Title: Cytoglobin (Cygb), Mus musculus

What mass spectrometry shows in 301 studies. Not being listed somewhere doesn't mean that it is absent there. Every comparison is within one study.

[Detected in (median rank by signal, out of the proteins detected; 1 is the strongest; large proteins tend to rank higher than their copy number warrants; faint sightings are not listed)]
  seminal vesicle — #190 of 560 (1 study)
  ovary — #830 of 6900 (2 studies, 490 to 1200)
  aorta — #620 of 3600 (5 studies, 460 to 1200)
  gonadal adipose tissue — #880 of 6400 (1 study)
  midbrain — #820 of 5100 (1 study)
  hypothalamus — #980 of 6000 (7 studies, 640 to 1600)
  gonadal white adipocytes — #1200 of 7600 (1 study)
  pericytes — #1000 of 5000 (1 study)
  subcutaneous white adipose tissue — #1200 of 6100 (3 studies, 630 to 1200)
  left atrium — #1100 of 5300 (2 studies, 930 to 1200)
  right atrium — #1100 of 5500 (2 studies, 1100 to 1200)
  large intestine — #1300 of 7300 (1 study)
  orthotopic ovarian tumor — #480 of 930 (1 study)
  small intestine — #1300 of 6000 (2 studies, 800 to 1800)
  epididymal white adipose tissue — #1200 of 4800 (5 studies, 1100 to 1300)
  subcutaneous adipose tissue — #1400 of 6200 (2 studies, 1000 to 1700)
  retina — #1100 of 3800 (12 studies, middle half 890 to 1400)
  stomach — #1500 of 7700 (3 studies, 1500 to 1800)
  right ventricle — #1200 of 4900 (3 studies, 1000 to 1600)
  left ventricle — #1300 of 4900 (4 studies, 910 to 1500)
  adipose tissue — #1500 of 6500 (1 study)
  thalamus — #1800 of 8800 (1 study)
  dentate gyrus granule cell layer — #1300 of 3700 (1 study)
  visceral adipose tissue — #1700 of 6300 (2 studies, 1600 to 1700)
  forepaw — #1300 of 3500 (1 study)
  mammary xenograft tumor (Homo sapiens with Mus musculus) — #1900 of 8100 (1 study)
  cerebellum — #1700 of 5700 (8 studies, middle half 1100 to 2100)
  soleus muscle — #1500 of 4500 (6 studies, 950 to 1900)
  lung — #1700 of 5800 (17 studies, middle half 1500 to 2000)
  tendon — #1200 of 3000 (2 studies, 930 to 1500)
  nucleus accumbens — #1700 of 5400 (1 study)
  intestine — #2000 of 7600 (3 studies, 1900 to 2900)
  heart — #1500 of 4200 (25 studies, middle half 1300 to 1800)
  nucleus pulposus — #1500 of 4300 (1 study)
  pancreas — #2000 of 7400 (2 studies, 1900 to 2100)
  peripheral nerve — #1300 of 2900 (1 study)
  thoracic aorta — #2200 of 7900 (1 study)
  diaphragm — #2000 of 6100 (1 study)
  cortex — #1800 of 5400 (2 studies, 1400 to 2300)
  paw skin — #2100 of 6900 (2 studies, 1800 to 2400)
  brain — #1900 of 5800 (31 studies, middle half 1400 to 2400)
  brainstem — #1800 of 5000 (2 studies, 1500 to 2100)
  proximal colon — #2000 of 5900 (1 study)
  striatum — #2000 of 5700 (7 studies, 1300 to 3500)
  heart infarct border zone — #1400 of 2900 (1 study)
  bone marrow — #2300 of 7600 (2 studies, 2100 to 2500)
  spinal cord — #1600 of 3500 (3 studies, 1600 to 1700)
  rectus femoris muscle — #1400 of 2700 (1 study)
  gastrocnemius muscle — #1800 of 4100 (3 studies, 1700 to 2400)
  jejunum — #2400 of 7600 (2 studies, 2000 to 2800)
  lymph node fibroblastic reticular cells — #1500 of 2800 (1 study)
  colon — #1700 of 3900 (9 studies, middle half 1500 to 1800)
  quadriceps muscle — #1900 of 4700 (2 studies, 1600 to 2200)
  neural retina — #2200 of 6200 (2 studies, 1400 to 3000)
  distal colon — #2200 of 6000 (1 study)
  sciatic nerve — #2100 of 5500 (6 studies, 1400 to 2200)
  spleen — #2600 of 8100 (7 studies, 1600 to 5600)
  cerebral cortex — #2400 of 6500 (10 studies, middle half 2100 to 3400)
  cecum — #1900 of 4200 (1 study)
  hippocampus — #2100 of 4900 (30 studies, middle half 1700 to 2500)
  ileum — #2400 of 6100 (1 study)
  brown adipose tissue — #2300 of 5300 (7 studies, 1600 to 3100)
  olfactory bulb — #1900 of 3600 (3 studies, 1700 to 2200)
  mesangial cells — #1900 of 3500 (1 study)
  gastric epithelial cells — #2100 of 4400 (1 study)
  muscle-tendon junction — #1900 of 3400 (1 study)
  skeletal muscle — #2100 of 4100 (6 studies, 1700 to 2300)
  alveolar type 2 cells — #2000 of 3700 (1 study)
  prefrontal cortex — #2800 of 6200 (3 studies, 2700 to 2900)
  testis — #3100 of 7800 (4 studies, 2600 to 3700)
  kidney — #2800 of 6000 (15 studies, middle half 1800 to 3300)
  cortical neurons — #3100 of 7700 (2 studies, 2800 to 3500)
  glomerulus — #2800 of 6200 (2 studies, 2700 to 2900)
  heart left ventricle — #2400 of 4600 (4 studies, 1000 to 3300)
  muscle — #2100 of 3500 (1 study)
  colon (Mus musculus with Citrobacter rodentium) — #2500 of 4700 (1 study)
  hippocampal CA pyramidal cell layer — #2200 of 3800 (1 study)
  tibialis anterior muscle — #2000 of 3000 (1 study)
  back skin — #2200 of 3600 (1 study)
  cardiomyocytes — #2800 of 5800 (2 studies, 2000 to 3600)
  liver — #3000 of 5700 (46 studies, middle half 2300 to 3400)
  hippocampal neurons — #3400 of 7300 (2 studies, 2600 to 4300)
  neuroblastoma tumor — #3700 of 8200 (2 studies, 3600 to 3800)
  colon epithelial cells — #2800 of 4700 (1 study)
  corpus callosum — #3000 of 5100 (2 studies, 2800 to 3100)
  spermatogonia — #3800 of 7300 (1 study)
  lung tumor — #3200 of 5000 (2 studies, 2600 to 3800)
  dorsal root ganglion — #4000 of 7900 (3 studies, 2200 to 4800)
  forebrain — #4000 of 7600 (1 study)
  dentate gyrus — #3200 of 4700 (1 study)
  primary neurons — #4700 of 9200 (1 study)
  intestinal epithelial cells — #4400 of 7300 (1 study)
  fibroblasts — #4900 of 7900 (1 study)
  thymus — #4900 of 7900 (2 studies, 4600 to 5300)
  lung fibroblasts — #4900 of 7100 (1 study)
  glomeruli — #6100 of 9700 (1 study)

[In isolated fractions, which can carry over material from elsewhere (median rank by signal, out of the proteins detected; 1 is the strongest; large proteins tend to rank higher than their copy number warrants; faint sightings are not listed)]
  gonadal white adipocytes, culture medium — #770 of 6900 (1 study)
  hippocampus, cytosol — #1100 of 7800 (1 study)
  cerebral cortex, cytosol — #1300 of 8200 (1 study)
  primary myoblasts, cytoplasm — #1000 of 3800 (1 study)
  lung, nuclear extract — #1900 of 7400 (1 study)
  cortical neuron soma, soma — #1700 of 5800 (1 study)

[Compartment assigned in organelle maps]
  cytoplasm — liver

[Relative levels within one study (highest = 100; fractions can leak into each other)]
  cerebellum 100, hippocampus 61, cerebral cortex 40
  brain 100, kidney 46, liver 45
  subcutaneous white adipose tissue 100, gonadal adipose tissue 68, brain 52, small intestine 49, down to bone marrow 16
  dorsal spinal cord 100, sciatic nerve 83, paw skin 68, dorsal root ganglion 24
  tectum 100, striatum 50, olfactory bulb 49, cerebellum 43, down to frontal cortex 36

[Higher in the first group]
  obese vs lean mice, ultracentrifugation-isolated AdEVs [adipocyte-derived extracellular vesicles from epididymal white adipose tissue of male C57BL/6J mice, isolated by ultracentrifugation]: 2.1-fold (n=4)
  DSS-induced colitis vs healthy control [colon of adult C57BL/6 mice]: 2-fold (n=2)
  COX10 knockout vs wild type [gastrocnemius muscle of adult male mice]: 2-fold (n=3)
  heterozygous Chchd10 mutant knock-in vs wild type [heart tissue of mice]: 1.7-fold (n=4)
  cardiac-specific Cox10 knockout vs wild type [heart of young mice]: 1.4-fold (n=5)
  AAV wild-type Rbm20 vs PBS, in wild-type mice [hearts of mice]: 1.5-fold (n=4)
  Rbm20 R636Q knock-in vs wild type [NP-40 soluble fraction of left ventricles of 14-17 week old mice]: 1.6-fold (n=6)
  unilateral ureteral obstruction vs sham operation [kidney of adult mice]: 94-fold (n=5)
  liver-specific Uox knockout vs control [kidney of mice with hepatocyte-specific Uox deletion and control mice]: 2.8-fold (n=6)
  SEKI melanoma xenograft cachexia vs tumour-free controls, females [liver of BALB/c nude mice]: 1.5-fold (n=2)
  SEKI melanoma xenograft cachexia vs tumour-free controls, males [liver of BALB/c nude mice]: 1.6-fold (n=2)
  CCl4 vs olive oil control [liver of male C57BL/6 mice]: 1.7-fold (n=3)
  hepatocyte Tsc1 knockout with RagA GTP vs wild type [livers of adult female mice after 24 h fasting]: 1.6-fold (n=4)
  advanced NASH (fibrotic) vs normal [liver of mice]: 3-fold (n=8)
  hepatocyte-specific Atg7 knockout vs control [cytoplasmic fraction of livers from 3-month-old C57BL/6 mice]: 6.6-fold
  hepatocyte Atg7 knockout with p62 S351A vs control [cytoplasmic fraction of livers from 3-month-old C57BL/6 mice]: 9.9-fold
  C26 tumour-bearing cachexia vs PBS control, both vehicle-treated [liver of adult male CD2F1 mice]: 2-fold (n=4)
  fast food-mimicking diet vs low-fat diet, both at 22 °C for 24 weeks [liver of adult male mice]: 2-fold (n=6)
  32 °C vs 37 °C, both in 350 mOsm/l medium [quiescent primary lung fibroblasts from mice, grown to confluence in culture]: 1.7-fold (n=2)
  beta-cell Vps41 knockout vs floxed control [pancreatic islets of female mice]: 6.1-fold (n=3)
  high-fat diet, L-NAME and chronic hypoxia vs standard chow diet [right ventricle of adult mice]: 1.6-fold (n=4)
  chronic hypoxia vs standard chow diet (normoxia) [right ventricle of adult mice]: 1.7-fold (n=4)
  4 weeks vs 1 week of age [spleen of C57BL/6J mice]: 1.8-fold (n=10)
  smooth muscle-specific LRP1 knockout vs wild type [superior mesenteric artery of 14-week-old mice]: 4.8-fold (n=4)
  human aromatase overexpression (AROM+) vs wild type [testis of 11-month-old male mice]: 5.4-fold (n=3)

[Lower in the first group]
  high-fat diet vs regular chow diet, 3 months [aorta of Ldlr-deficient mice]: 2.5-fold (n=4)
  4 weeks high-fat diet then 4 weeks chow vs 8 weeks regular chow [epididymal visceral white adipose tissue of mice]: 2.3-fold (n=5)
  wild-type Citrobacter rodentium infection vs uninfected [intestinal epithelial cells isolated from the colon of mice]: 2-fold (n=2)
  4 weeks vs 1 week of age [kidney of C57BL/6J mice]: 2.7-fold (n=10)
  NPLC0393 vs no NPLC0393, both with CCl4 [liver of male C57BL/6 mice]: 1.4-fold (n=3)

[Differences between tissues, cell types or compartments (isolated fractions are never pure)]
  isolated brain endothelial cells vs full brain tissue [Mus musculus]: 13-fold lower (n=4)
  cTECs vs mTECs [Mus musculus]: 1.8-fold lower (n=3)
  dentate gyrus granule cells vs CA pyramidal cells [Mus musculus]: 2.8-fold higher (n=2)
  dorsal spinal cord vs dorsal root ganglia [Mus musculus]: 4.2-fold higher (n=6)
  kidney vs brain [Mus musculus]: 2.2-fold lower (n=2)
  kidney vs liver, ZT4 [Mus musculus nuclear extract]: 3.1-fold higher (n=3)
  kidney vs liver, ZT7 [Mus musculus nuclear extract]: 3.1-fold higher (n=3)
  liver vs brain [Mus musculus]: 2.2-fold lower (n=2)
  lung vs liver, ZT7 [Mus musculus nuclear extract]: 4-fold higher (n=3)
  tendon vs central muscle [soleus muscle of mice, dissected into parts]: 2.4-fold higher (n=4)
  tendon vs muscle-tendon junction [soleus muscle of mice, dissected into parts]: 4.4-fold higher (n=4)